== Sus scrofa NP_001231397.1 – proteasome subunit alpha type-4 ==

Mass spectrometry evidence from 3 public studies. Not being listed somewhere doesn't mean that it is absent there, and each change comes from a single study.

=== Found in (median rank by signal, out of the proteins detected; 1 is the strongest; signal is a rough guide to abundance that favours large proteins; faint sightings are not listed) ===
muscle satellite cells	rank 630 of 2700 (1 study)
skeletal muscle	rank 520 of 1800 (2 studies, 450 to 580)
triceps brachii muscle	rank 400 of 950 (1 study)
biceps femoris muscle	rank 440 of 910 (1 study)
heart	rank 630 of 1700 (1 study)
skeletal muscle (upper arm)	rank 660 of 1600 (1 study)
skeletal muscle (thigh)	rank 690 of 1700 (1 study)